**Mus musculus Dead end protein homolog 1 (Dnd1) [Q6VY05]**

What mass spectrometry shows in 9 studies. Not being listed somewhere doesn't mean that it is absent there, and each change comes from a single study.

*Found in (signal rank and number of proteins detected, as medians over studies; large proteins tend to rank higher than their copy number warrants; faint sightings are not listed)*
• spermatogonia [rank 1900 of 5900 (2 studies, 1400 to 2300)]
• pluripotent stem cells [rank 4000 of 7000 (1 study)]

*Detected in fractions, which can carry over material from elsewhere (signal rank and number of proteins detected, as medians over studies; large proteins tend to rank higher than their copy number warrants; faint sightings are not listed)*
• pluripotent stem cells, chromatin [rank 1600 of 5600 (1 study)]

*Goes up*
• mouse embryonic stem cells (E14TG2a) differentiated towards epiblast-like cells; 72 h of epiblast-like cell induction vs untreated: 2.5x (n=4)
• MutuDC dendritic cell line from mouse; CpG vs mock: 2.4x (n=3)
• sorted male germ cells from mouse testis; early pachytene vs zygotene spermatocytes: 4.7x (n=3)

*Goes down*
• mouse embryonic stem cell-derived gastruloids; 72 h vs 0 h: 1.8x (n=3)
• mouse embryonic stem cell-derived gastruloids; 96 h vs 0 h: quantified only in 0 h (n=3)
• mouse embryonic stem cell-derived gastruloids; 120 h vs 0 h: quantified only in 0 h (n=3)
• oocytes isolated from mouse ovaries; postnatal day 5 vs day 2: quantified only in P2 (n=6)
• sorted male germ cells from mouse testis; zygotene vs leptotene spermatocytes: 6.2x (n=3)
• sorted male germ cells from mouse testis; early diplotene vs late pachytene spermatocytes: 3.1x (n=3)

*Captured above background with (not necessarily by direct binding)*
• anti-FLAG pull-downs from Eif4a2-knockout mouse embryonic stem cells; FLAG-Eif4a2 isoform 1 pull-down vs empty FLAG vector: quantified only in Eif4a2 iso1 (n=3)

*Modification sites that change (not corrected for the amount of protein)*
• S341 phosphorylation (Q6VY05): mouse embryonic stem cells grown in SILAC medium; etoposide (0.5 µM, 4 h) vs untreated: 1.5x higher (n=2)